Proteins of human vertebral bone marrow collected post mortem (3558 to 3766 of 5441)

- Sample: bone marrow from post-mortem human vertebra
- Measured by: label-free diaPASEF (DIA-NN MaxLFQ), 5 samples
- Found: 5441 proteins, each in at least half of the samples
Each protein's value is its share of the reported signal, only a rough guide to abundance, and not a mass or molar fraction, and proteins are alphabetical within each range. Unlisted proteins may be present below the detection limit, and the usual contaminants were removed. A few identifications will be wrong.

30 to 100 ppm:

| Gene | Description |
| --- | --- |
| ABHD5 | 1-acylglycerol-3-phosphate O-acyltransferase ABHD5 |
| ABT1 | Activator of basal transcription 1 |
| ACAD8 | Isobutyryl-CoA dehydrogenase, mitochondrial |
| ACOT7 | Cytosolic acyl coenzyme A thioester hydrolase |
| ACSS2 | Acetyl-coenzyme A synthetase, cytoplasmic |
| AGPAT2 | 1-acyl-sn-glycerol-3-phosphate acyltransferase beta |
| AKR7A2 | Aflatoxin B1 aldehyde reductase member 2 |
| ANP32E | Acidic leucine-rich nuclear phosphoprotein 32 family member E |
| ARFGAP1 | ADP-ribosylation factor GTPase-activating protein 1 |
| ARID1A | AT-rich interactive domain-containing protein 1A |
| ARRDC1 | Arrestin domain-containing protein 1 |
| ARSA | Arylsulfatase A |
| ASMTL | Probable bifunctional dTTP/UTP pyrophosphatase/methyltransferase protein |
| ATG2B | Autophagy-related protein 2 homolog B |
| ATG4B | Cysteine protease ATG4B |
| ATXN2L | Ataxin-2-like protein |
| BCAP29 | B-cell receptor-associated protein 29 |
| BCAT2 | Branched-chain-amino-acid aminotransferase, mitochondrial |
| BCL2L15 | Bcl-2-like protein 15 |
| BLOC1S1 | Biogenesis of lysosome-related organelles complex 1 subunit 1 |
| BUB1B | Mitotic checkpoint serine/threonine-protein kinase BUB1 beta |
| CAB39L/CAB39 | Calcium-binding protein 39-like |
| CALCOCO2 | Calcium-binding and coiled-coil domain-containing protein 2 |
| CCDC51 | Mitochondrial potassium channel |
| CD33 | Myeloid cell surface antigen CD33 |
| CDA | Cytidine deaminase |
| CDK5 | Cyclin-dependent kinase 5 |
| CENPH | Centromere protein H |
| CFI | Complement factor I |
| CFP | Properdin |
| CHST14 | Carbohydrate sulfotransferase 14 |
| CHTF18 | Chromosome transmission fidelity protein 18 homolog |
| CISD1 | CDGSH iron-sulfur domain-containing protein 1 |
| CKS2 | Cyclin-dependent kinases regulatory subunit 2 |
| COG8 | Conserved oligomeric Golgi complex subunit 8 |
| COL4A2 | Collagen alpha-2(IV) chain |
| COMMD1 | COMM domain-containing protein 1 |
| CST7 | Cystatin-F |
| CTSE | Cathepsin E |
| CYSTM1 | Cysteine-rich and transmembrane domain-containing protein 1 |
| DCTD | Deoxycytidylate deaminase |
| DDX3Y | ATP-dependent RNA helicase DDX3Y |
| DDX43 | Probable ATP-dependent RNA helicase DDX43 |
| DEF6 | Differentially expressed in FDCP 6 homolog |
| DHX29 | ATP-dependent RNA helicase DHX29 |
| DICER1 | Endoribonuclease Dicer |
| DRG1 | Developmentally-regulated GTP-binding protein 1 |
| DYNC1LI1 | Cytoplasmic dynein 1 light intermediate chain 1 |
| ECE1 | Endothelin-converting enzyme 1 |
| ECI2 | Enoyl-CoA delta isomerase 2 |
| EDEM2 | ER degradation-enhancing alpha-mannosidase-like protein 2 |
| EED | Polycomb protein EED |
| EEF2K | Eukaryotic elongation factor 2 kinase |
| EHHADH | Peroxisomal bifunctional enzyme |
| EIF2AK4 | eIF-2-alpha kinase GCN2 |
| EIF4H | Eukaryotic translation initiation factor 4H |
| ELP3 | Elongator complex protein 3 |
| ENGASE | Cytosolic endo-beta-N-acetylglucosaminidase |
| ETHE1 | Persulfide dioxygenase ETHE1, mitochondrial |
| FAM91A1 | Protein FAM91A1 |
| FBXO7 | F-box only protein 7 |
| FHL1 | Four and a half LIM domains protein 1 |
| FHL3 | Four and a half LIM domains protein 3 |
| FN3KRP | Ketosamine-3-kinase |
| FNTB | Protein farnesyltransferase subunit beta |
| G3BP2 | Ras GTPase-activating protein-binding protein 2 |
| GATAD2A | Transcriptional repressor p66-alpha |
| GDAP2 | Ganglioside-induced differentiation-associated protein 2 |
| GFI1B/GFI1 | Zinc finger protein Gfi-1b |
| GOLGA3 | Golgin subfamily A member 3 |
| GPCPD1 | Glycerophosphocholine phosphodiesterase GPCPD1 |
| GRSF1 | G-rich sequence factor 1 |
| GSTM2 | Glutathione S-transferase Mu 2 |
| GTF2F2 | General transcription factor IIF subunit 2 |
| GZMM | Granzyme M |
| HAUS4 | HAUS augmin-like complex subunit 4 |
| HDAC7 | Histone deacetylase 7 |
| HECA | Headcase protein homolog |
| HGH1 | Protein HGH1 homolog |
| HLTF | Helicase-like transcription factor |
| HSPBP1 | Hsp70-binding protein 1 |
| HYAL3 | Hyaluronidase-3 |
| IGFALS | Insulin-like growth factor-binding protein complex acid labile subunit |
| IRAK1 | Interleukin-1 receptor-associated kinase 1 |
| ISYNA1 | Inositol-3-phosphate synthase 1 |
| ITGA4 | Integrin alpha-4 |
| ITGAV | Integrin alpha-V |
| ITPR1 | Inositol 1,4,5-trisphosphate-gated calcium channel ITPR1 |
| LAMA4 | Laminin subunit alpha-4 |
| LGALS8 | Galectin-8 |
| LIMA1 | LIM domain and actin-binding protein 1 |
| LIN7C | Protein lin-7 homolog C |
| LPCAT1 | Lysophosphatidylcholine acyltransferase 1 |
| LRRFIP1 | Leucine-rich repeat flightless-interacting protein 1 |
| LRWD1 | Leucine-rich repeat and WD repeat-containing protein 1 |
| LYST | Lysosomal-trafficking regulator |
| LYVE1 | Lymphatic vessel endothelial hyaluronic acid receptor 1 |
| MAN2A2 | Alpha-mannosidase 2x |
| MAP4K2 | Mitogen-activated protein kinase kinase kinase kinase 2 |
| MDP1 | Magnesium-dependent phosphatase 1 |
| MED12 | Mediator of RNA polymerase II transcription subunit 12 |
| MED17 | Mediator of RNA polymerase II transcription subunit 17 |
| MESD | LRP chaperone MESD |
| MOSPD2 | Motile sperm domain-containing protein 2 |
| MPG | DNA-3-methyladenine glycosylase |
| MRPL48 | Large ribosomal subunit protein mL48 |
| MRPL58 | Large ribosomal subunit protein mL62 |
| MTHFD1L | Monofunctional C1-tetrahydrofolate synthase, mitochondrial |
| MVD | Diphosphomevalonate decarboxylase |
| MYH4 | Myosin-4 |
| N4BP1 | NEDD4-binding protein 1 |
| NAXD | ATP-dependent (S)-NAD(P)H-hydrate dehydratase |
| NCOR1 | Nuclear receptor corepressor 1 |
| NDUFA2 | NADH dehydrogenase [ubiquinone] 1 alpha subcomplex subunit 2 |
| NDUFAF1 | Complex I intermediate-associated protein 30, mitochondrial |
| NDUFS5 | NADH dehydrogenase [ubiquinone] iron-sulfur protein 5 |
| NECTIN1 | Nectin-1 |
| NFS1 | Cysteine desulfurase |
| NKIRAS2 | NF-kappa-B inhibitor-interacting Ras-like protein 2 |
| NLN | Neurolysin, mitochondrial |
| NME6 | Nucleoside diphosphate kinase 6 |
| NOL10 | Nucleolar protein 10 |
| NQO2 | Ribosyldihydronicotinamide dehydrogenase [quinone] |
| NUP133 | Nuclear pore complex protein Nup133 |
| NUP54 | Nucleoporin p54 |
| PASK | PAS domain-containing serine/threonine-protein kinase |
| PBK | Lymphokine-activated killer T-cell-originated protein kinase |
| PCNT | Pericentrin |
| PDCD5 | Programmed cell death protein 5 |
| PDE12 | 2',5'-phosphodiesterase 12 |
| PDHX | Pyruvate dehydrogenase protein X component, mitochondrial |
| PDLIM1 | PDZ and LIM domain protein 1 |
| PFN3 | Profilin-3 |
| PGGT1B | Geranylgeranyl transferase type-1 subunit beta |
| PLCB3 | 1-phosphatidylinositol 4,5-bisphosphate phosphodiesterase beta-3 |
| PLRG1 | Pleiotropic regulator 1 |
| PLSCR1 | Phospholipid scramblase 1 |
| PMPCB | Mitochondrial-processing peptidase subunit beta |
| PNPLA6 | Patatin-like phospholipase domain-containing protein 6 |
| POLR1E | DNA-directed RNA polymerase I subunit RPA49 |
| PON1 | Serum paraoxonase/arylesterase 1 |
| PPFIBP2 | Liprin-beta-2 |
| PPIL1 | Peptidyl-prolyl cis-trans isomerase-like 1 |
| PPIL3 | Peptidyl-prolyl cis-trans isomerase-like 3 |
| PPP1R21 | Protein phosphatase 1 regulatory subunit 21 |
| PPP4R3A | Serine/threonine-protein phosphatase 4 regulatory subunit 3A |
| PRKAR2A | cAMP-dependent protein kinase type II-alpha regulatory subunit |
| PROC | Vitamin K-dependent protein C |
| PRR14L | Protein PRR14L |
| PSTPIP1 | Proline-serine-threonine phosphatase-interacting protein 1 |
| PTER | N-acetyltaurine hydrolase |
| PTPRE | Receptor-type tyrosine-protein phosphatase epsilon |
| RAB22A | Ras-related protein Rab-22A |
| RAD23B | UV excision repair protein RAD23 homolog B |
| RAE1 | mRNA export factor RAE1 |
| RCC1L | RCC1-like G exchanging factor-like protein |
| RDH11 | Retinol dehydrogenase 11 |
| RGS14 | Regulator of G-protein signaling 14 |
| RIPOR1 | Rho family-interacting cell polarization regulator 1 |
| RIPOR2 | Rho family-interacting cell polarization regulator 2 |
| RRAGB/RRAGA | Ras-related GTP-binding protein B |
| RRP7A | Ribosomal RNA-processing protein 7 homolog A |
| SAA4 | Serum amyloid A-4 protein |
| SAMD9 | Sterile alpha motif domain-containing protein 9 |
| SBNO1 | Protein strawberry notch homolog 1 |
| SEC62 | Translocation protein SEC62 |
| SHC1 | SHC-transforming protein 1 |
| SHCBP1 | SHC SH2 domain-binding protein 1 |
| SRXN1 | Sulfiredoxin-1 |
| STING1 | Stimulator of interferon genes protein |
| STX7 | Syntaxin-7 |
| STXBP1 | Syntaxin-binding protein 1 |
| TACC3 | Transforming acidic coiled-coil-containing protein 3 |
| TAGLN | Transgelin |
| TBC1D17 | TBC1 domain family member 17 |
| TBC1D24 | TBC1 domain family member 24 |
| TBCE | Tubulin-specific chaperone E |
| TBL1XR1 | F-box-like/WD repeat-containing protein TBL1XR1 |
| TBL2 | Transducin beta-like protein 2 |
| TBL3 | Transducin beta-like protein 3 |
| TCF25 | Ribosome quality control complex subunit TCF25 |
| TERF2 | Telomeric repeat-binding factor 2 |
| TES | Testin |
| TFIP11 | Tuftelin-interacting protein 11 |
| THNSL1 | Threonine synthase-like 1 |
| THOP1 | Thimet oligopeptidase |
| THUMPD1 | THUMP domain-containing protein 1 |
| THUMPD3 | tRNA (guanine(6)-N(2))-methyltransferase THUMP3 |
| TMA16 | Translation machinery-associated protein 16 |
| TMED2 | Transmembrane emp24 domain-containing protein 2 |
| TMEM160 | Transmembrane protein 160 |
| TOM1 | Target of Myb1 membrane trafficking protein |
| TOP3A | DNA topoisomerase 3-alpha |
| TP53I3 | Quinone oxidoreductase PIG3 |
| TPRG1L | Tumor protein p63-regulated gene 1-like protein |
| TRAFD1 | TRAF-type zinc finger domain-containing protein 1 |
| TRIM26 | Tripartite motif-containing protein 26 |
| TRUB1 | Pseudouridylate synthase TRUB1 |
| TSFM | Elongation factor Ts, mitochondrial |
| TSR1 | Pre-rRNA-processing protein TSR1 homolog |
| TXNDC17 | Thioredoxin domain-containing protein 17 |
| UCHL3 | Ubiquitin carboxyl-terminal hydrolase isozyme L3 |
| UFM1 | Ubiquitin-fold modifier 1 |
| VPS26C | Vacuolar protein sorting-associated protein 26C |
| VPS8 | Vacuolar protein sorting-associated protein 8 homolog |
| WDR3 | WD repeat-containing protein 3 |
| WDR45 | WD repeat domain phosphoinositide-interacting protein 4 |
| XRCC4 | DNA repair protein XRCC4 |
| ZPR1 | Zinc finger protein ZPR1 |